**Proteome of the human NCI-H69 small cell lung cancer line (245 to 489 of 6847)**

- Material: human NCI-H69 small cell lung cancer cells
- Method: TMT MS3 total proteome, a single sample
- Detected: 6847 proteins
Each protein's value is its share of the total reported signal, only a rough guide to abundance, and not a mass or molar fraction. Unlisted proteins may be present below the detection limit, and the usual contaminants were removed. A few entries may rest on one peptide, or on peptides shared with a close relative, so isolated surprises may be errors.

rank,gene_name,protein_name,amount (%)
245,PPP1CC,Serine/threonine-protein phosphatase PP1-gamma catalytic subunit,0.058
246,MTA1,Metastasis-associated protein MTA1,0.058
247,HSPH1,Heat shock protein 105 kDa,0.058
248,CTPS1,CTP synthase 1,0.058
249,SLC25A5,ADP/ATP translocase 2,0.058
250,ALCAM,CD166 antigen,0.057
251,EIF3C,Eukaryotic translation initiation factor 3 subunit C,0.057
252,PBK,Lymphokine-activated killer T-cell-originated protein kinase,0.057
253,DDX3X,ATP-dependent RNA helicase DDX3X,0.057
254,KDM3B,Lysine-specific demethylase 3B,0.057
255,MATR3,Matrin-3,0.057
256,PDS5A,Sister chromatid cohesion protein PDS5 homolog A,0.057
257,OGDH,2-oxoglutarate dehydrogenase complex component E1,0.057
258,HMGN2,Non-histone chromosomal protein HMG-17,0.057
259,NLRP2,"NACHT, LRR and PYD domains-containing protein 2",0.057
260,GSPT1,Eukaryotic peptide chain release factor GTP-binding subunit ERF3A,0.057
261,YWHAH,14-3-3 protein eta,0.057
262,TBRG4,FAST kinase domain-containing protein 4,0.057
263,INPPL1,"Phosphatidylinositol 3,4,5-trisphosphate 5-phosphatase 2",0.057
264,UBE3A,Ubiquitin-protein ligase E3A,0.057
265,XRN2,5'-3' exoribonuclease 2,0.056
266,TPI1,Triosephosphate isomerase,0.056
267,HNRNPR,Heterogeneous nuclear ribonucleoprotein R,0.056
268,PLCB4,"1-phosphatidylinositol 4,5-bisphosphate phosphodiesterase beta-4",0.056
269,RUVBL1,RuvB-like 1,0.056
270,COPG1,Coatomer subunit gamma-1,0.056
271,TPPP3,Tubulin polymerization-promoting protein family member 3,0.056
272,MYL6B,Myosin light chain 6B,0.056
273,UBE2N,Ubiquitin-conjugating enzyme E2 N,0.056
274,HMGB3,High mobility group protein B3,0.055
275,HNRNPD,Heterogeneous nuclear ribonucleoprotein D0,0.055
276,TBCA,Tubulin-specific chaperone A,0.055
277,PPA2,"Inorganic pyrophosphatase 2, mitochondrial",0.055
278,VDAC1,Non-selective voltage-gated ion channel VDAC1,0.055
279,CCAR2,Cell cycle and apoptosis regulator protein 2,0.055
280,VPS4B,Vacuolar protein sorting-associated protein 4B,0.055
281,EPCAM,Epithelial cell adhesion molecule,0.055
282,KIF5A,Kinesin heavy chain isoform 5A,0.055
283,RAB3A,Ras-related protein Rab-3A,0.055
284,PRKCSH,Glucosidase 2 subunit beta,0.055
285,NARS1,"Asparagine--tRNA ligase, cytoplasmic",0.055
286,NSF,Vesicle-fusing ATPase,0.054
287,NUSAP1,Nucleolar and spindle-associated protein 1,0.054
288,ATP5F1A,"ATP synthase F(1) complex subunit alpha, mitochondrial",0.054
289,NDUFS2,"NADH dehydrogenase [ubiquinone] iron-sulfur protein 2, mitochondrial",0.054
290,FSCN1,Fascin,0.054
291,HSPE1,"10 kDa heat shock protein, mitochondrial",0.054
292,IPO9,Importin-9,0.054
293,RTRAF,"RNA transcription, translation and transport factor protein",0.054
294,HSDL2,Hydroxysteroid dehydrogenase-like protein 2,0.054
295,CCT8,T-complex protein 1 subunit theta,0.054
296,RAD50,DNA repair protein RAD50,0.054
297,RBMXL1,"RNA binding motif protein, X-linked-like-1",0.054
298,EEF1G,Elongation factor 1-gamma,0.054
299,LIG3,DNA ligase 3,0.054
300,SMARCA1,SWI/SNF-related matrix-associated actin-dependent regulator of chromatin subfamily A member 1,0.053
301,NUP93,Nuclear pore complex protein Nup93,0.053
302,HMGCS1,"Hydroxymethylglutaryl-CoA synthase, cytoplasmic",0.053
303,RNASEH2B,Ribonuclease H2 subunit B,0.053
304,PPIB,Peptidyl-prolyl cis-trans isomerase B,0.053
305,RPS3A,Small ribosomal subunit protein eS1,0.053
306,PGAM1,Phosphoglycerate mutase 1,0.053
307,LAMB1,Laminin subunit beta-1,0.053
308,LUC7L3,Luc7-like protein 3,0.053
309,GARS1,Glycine--tRNA ligase,0.053
310,PUM3,Pumilio homolog 3,0.052
311,RBM10,RNA-binding protein 10,0.052
312,DDX12P,Putative ATP-dependent DNA helicase DDX12,0.052
313,COASY,Bifunctional coenzyme A synthase,0.052
314,CYCS,Cytochrome c,0.052
315,HINT1,Adenosine 5'-monophosphoramidase HINT1,0.052
316,RFC4,Replication factor C subunit 4,0.052
317,ATP2A3,Sarcoplasmic/endoplasmic reticulum calcium ATPase 3,0.052
318,KLC1,Kinesin light chain 1,0.052
319,RAN,GTP-binding nuclear protein Ran,0.052
320,SCFD1,Sec1 family domain-containing protein 1,0.052
321,COX4I1,"Cytochrome c oxidase subunit 4 isoform 1, mitochondrial",0.052
322,AIFM1,"Apoptosis-inducing factor 1, mitochondrial",0.052
323,PM20D2,Xaa-Arg dipeptidase,0.052
324,TXNL1,Thioredoxin-like protein 1,0.052
325,HCFC1,Host cell factor 1,0.051
326,TOMM70,Mitochondrial import receptor subunit TOM70,0.051
327,DEK,Protein DEK,0.051
328,HMGB1,High mobility group protein B1,0.051
329,EIF4A3,Eukaryotic initiation factor 4A-III,0.051
330,YLPM1,YLP motif-containing protein 1,0.051
331,RDX,Radixin,0.05
332,NUP155,Nuclear pore complex protein Nup155,0.05
333,DARS1,"Aspartate--tRNA ligase, cytoplasmic",0.05
334,CPNE3,Copine-3,0.05
335,BZW2,eIF5-mimic protein 1,0.05
336,DDX41,Probable ATP-dependent RNA helicase DDX41,0.05
337,MCM2,DNA replication licensing factor MCM2,0.05
338,PREP,Prolyl endopeptidase,0.05
339,AARS1,"Alanine--tRNA ligase, cytoplasmic",0.05
340,RPS27A,Ubiquitin-ribosomal protein eS31 fusion protein,0.05
341,SRP72,Signal recognition particle subunit SRP72,0.05
342,PIN1,Peptidyl-prolyl cis-trans isomerase NIMA-interacting 1,0.05
343,CCT7,T-complex protein 1 subunit eta,0.05
344,EIF5,Eukaryotic translation initiation factor 5,0.05
345,CHD4,Chromodomain-helicase-DNA-binding protein 4,0.049
346,ITPR3,"Inositol 1,4,5-trisphosphate-gated calcium channel ITPR3",0.049
347,PRPF3,U4/U6 small nuclear ribonucleoprotein Prp3,0.049
348,UBE2M,NEDD8-conjugating enzyme Ubc12,0.049
349,UPF1,Regulator of nonsense transcripts 1,0.049
350,MGST1,Microsomal glutathione S-transferase 1,0.049
351,NMD3,60S ribosomal export protein NMD3,0.049
352,LARP1,La-related protein 1,0.049
353,TXNDC5,Thioredoxin domain-containing protein 5,0.049
354,TUBB4B,Tubulin beta-4B chain,0.049
355,SH3GL2,Endophilin-A1,0.049
356,ACOT13,Acyl-coenzyme A thioesterase 13,0.048
357,ABCF2,ATP-binding cassette sub-family F member 2,0.048
358,EIF3L,Eukaryotic translation initiation factor 3 subunit L,0.048
359,CARMIL1,F-actin-uncapping protein LRRC16A,0.048
360,THOC5,THO complex subunit 5,0.048
361,SF3B1,Splicing factor 3B subunit 1,0.048
362,RPA1,Replication protein A 70 kDa DNA-binding subunit,0.048
363,SRRT,Serrate RNA effector molecule homolog,0.048
364,HMGB2,High mobility group protein B2,0.048
365,SMARCC2,SWI/SNF complex subunit SMARCC2,0.047
366,RPS2,Small ribosomal subunit protein uS5,0.047
367,KDM1A,Lysine-specific histone demethylase 1A,0.047
368,FKBP4,Peptidyl-prolyl cis-trans isomerase FKBP4,0.047
369,REPS1,RalBP1-associated Eps domain-containing protein 1,0.047
370,PCNA,Proliferating cell nuclear antigen,0.047
371,KIF5B,Kinesin-1 heavy chain,0.047
372,HUWE1,E3 ubiquitin-protein ligase HUWE1,0.047
373,NMT1,Glycylpeptide N-tetradecanoyltransferase 1,0.047
374,UBE4A,Ubiquitin conjugation factor E4 A,0.047
375,SNRPD2,Small nuclear ribonucleoprotein Sm D2,0.047
376,RBM39,RNA-binding protein 39,0.047
377,CORO7,Coronin-7,0.047
378,CKB,Creatine kinase B-type,0.047
379,NUP133,Nuclear pore complex protein Nup133,0.047
380,BSG,Basigin,0.046
381,IGF2R,Cation-independent mannose-6-phosphate receptor,0.046
382,CEBPZ,CCAAT/enhancer-binding protein zeta,0.046
383,PRMT3,Protein arginine N-methyltransferase 3,0.046
384,GTF2I,General transcription factor II-I,0.046
385,DDC,Aromatic-L-amino-acid decarboxylase,0.046
386,UBTF,Nucleolar transcription factor 1,0.046
387,THRAP3,Thyroid hormone receptor-associated protein 3,0.046
388,CSE1L,Exportin-2,0.046
389,UQCRC2,"Cytochrome b-c1 complex subunit 2, mitochondrial",0.046
390,EIF2B1,Translation initiation factor eIF2B subunit alpha,0.046
391,COX7C,"Cytochrome c oxidase subunit 7C, mitochondrial",0.046
392,XPO5,Exportin-5,0.046
393,HMOX2,Heme oxygenase 2,0.046
394,MARS1,"Methionine--tRNA ligase, cytoplasmic",0.046
395,AP3D1,AP-3 complex subunit delta-1,0.046
396,TAF15,TATA-binding protein-associated factor 2N,0.046
397,PHGDH,D-3-phosphoglycerate dehydrogenase,0.046
398,SETD3,Actin-histidine N-methyltransferase,0.046
399,PGK2,Phosphoglycerate kinase 2,0.045
400,HINT2,Adenosine 5'-monophosphoramidase HINT2,0.045
401,APMAP,Adipocyte plasma membrane-associated protein,0.045
402,RCC2,Protein RCC2,0.045
403,MCTS1,Malignant T-cell-amplified sequence 1,0.045
404,GDI1,Rab GDP dissociation inhibitor alpha,0.045
405,ACIN1,Apoptotic chromatin condensation inducer in the nucleus,0.045
406,TIMM44,Mitochondrial import inner membrane translocase subunit TIM44,0.045
407,CLGN,Calmegin,0.045
408,PPP1R12A,Protein phosphatase 1 regulatory subunit 12A,0.045
409,RAB2B,Ras-related protein Rab-2B,0.045
410,ERO1B,ERO1-like protein beta,0.045
411,COPB1,Coatomer subunit beta,0.045
412,DDX46,Probable ATP-dependent RNA helicase DDX46,0.045
413,NDUFS1,"NADH-ubiquinone oxidoreductase 75 kDa subunit, mitochondrial",0.044
414,FARSB,Phenylalanine--tRNA ligase beta subunit,0.044
415,RTCB,RNA-splicing ligase RtcB homolog,0.044
416,AQR,RNA helicase aquarius,0.044
417,CEP41,Centrosomal protein of 41 kDa,0.044
418,PNN,Pinin,0.044
419,KIF11,Kinesin-like protein KIF11,0.044
420,STXBP2,Syntaxin-binding protein 2,0.044
421,EPS15L1,Epidermal growth factor receptor substrate 15-like 1,0.044
422,S100A6,Protein S100-A6,0.044
423,PTK7,Inactive tyrosine-protein kinase 7,0.044
424,CYB5A,Cytochrome b5,0.044
425,CCT4,T-complex protein 1 subunit delta,0.044
426,ATP1A1,Sodium/potassium-transporting ATPase subunit alpha-1,0.044
427,HSPB1,Heat shock protein beta-1,0.044
428,THUMPD1,THUMP domain-containing protein 1,0.044
429,FABP7,"Fatty acid-binding protein, brain",0.044
430,SORD,Sorbitol dehydrogenase,0.044
431,CACYBP,Calcyclin-binding protein,0.044
432,TARS1,"Threonine--tRNA ligase 1, cytoplasmic",0.044
433,CS,"Citrate synthase, mitochondrial",0.044
434,MSH6,DNA mismatch repair protein Msh6,0.044
435,ADK,Adenosine kinase,0.044
436,AGK,"Acylglycerol kinase, mitochondrial",0.044
437,IPO7,Importin-7,0.043
438,GDPD1,Lysophospholipase D GDPD1,0.043
439,EIF4G2,Eukaryotic translation initiation factor 4 gamma 2,0.043
440,RPL18A,Large ribosomal subunit protein eL20,0.043
441,TXNL4A,Thioredoxin-like protein 4A,0.043
442,CIRBP,Cold-inducible RNA-binding protein,0.043
443,IARS1,"Isoleucine--tRNA ligase, cytoplasmic",0.043
444,CHD1,Chromodomain-helicase-DNA-binding protein 1,0.043
445,PTMA,Prothymosin alpha,0.043
446,DNAJA1,DnaJ homolog subfamily A member 1,0.043
447,HSD17B11,Estradiol 17-beta-dehydrogenase 11,0.043
448,TBCD,Tubulin-specific chaperone D,0.043
449,KIF5C,Kinesin heavy chain isoform 5C,0.043
450,CARS1,"Cysteine--tRNA ligase, cytoplasmic",0.043
451,RPS3,Small ribosomal subunit protein uS3,0.043
452,SND1,Staphylococcal nuclease domain-containing protein 1,0.043
453,CAD,Multifunctional protein CAD,0.043
454,RPN1,Dolichyl-diphosphooligosaccharide--protein glycosyltransferase subunit 1,0.043
455,NDUFAF4,NADH dehydrogenase [ubiquinone] 1 alpha subcomplex assembly factor 4,0.043
456,ATXN10,Ataxin-10,0.043
457,ALDH1B1,"Aldehyde dehydrogenase X, mitochondrial",0.043
458,HMGN3,High mobility group nucleosome-binding domain-containing protein 3,0.043
459,USP15,Ubiquitin carboxyl-terminal hydrolase 15,0.042
460,BRD2,Bromodomain-containing protein 2,0.042
461,PDAP1,28 kDa heat- and acid-stable phosphoprotein,0.042
462,RANBP1,Ran-specific GTPase-activating protein,0.042
463,SUGP2,SURP and G-patch domain-containing protein 2,0.042
464,NUDT5,ADP-sugar pyrophosphatase,0.042
465,LETM1,Mitochondrial proton/calcium exchanger protein,0.042
466,CEP170,Centrosomal protein of 170 kDa,0.042
467,NUP37,Nucleoporin Nup37,0.042
468,TMPO,"Lamina-associated polypeptide 2, isoform alpha",0.042
469,NOP58,Nucleolar protein 58,0.042
470,PYGB,"Glycogen phosphorylase, brain form",0.042
471,GANAB,Neutral alpha-glucosidase AB,0.042
472,PDS5B,Sister chromatid cohesion protein PDS5 homolog B,0.042
473,ZC3HAV1,Zinc finger CCCH-type antiviral protein 1,0.042
474,RBP1,Retinol-binding protein 1,0.042
475,FLII,Protein flightless-1 homolog,0.042
476,PTPN11,Tyrosine-protein phosphatase non-receptor type 11,0.042
477,CAND1,Cullin-associated NEDD8-dissociated protein 1,0.042
478,ELOB,Elongin-B,0.042
479,XPO7,Exportin-7,0.042
480,PRDX5,"Peroxiredoxin-5, mitochondrial",0.042
481,GOLPH3,Golgi phosphoprotein 3,0.042
482,HDGFL2,Hepatoma-derived growth factor-related protein 2,0.042
483,CDK11B,Cyclin-dependent kinase 11B,0.042
484,SRP68,Signal recognition particle subunit SRP68,0.042
485,EIF6,Eukaryotic translation initiation factor 6,0.041
486,ABRACL,Costars family protein ABRACL,0.041
487,VRK1,Serine/threonine-protein kinase VRK1,0.041
488,NUP205,Nuclear pore complex protein Nup205,0.041
489,MYL12B,Myosin regulatory light chain 12B,0.041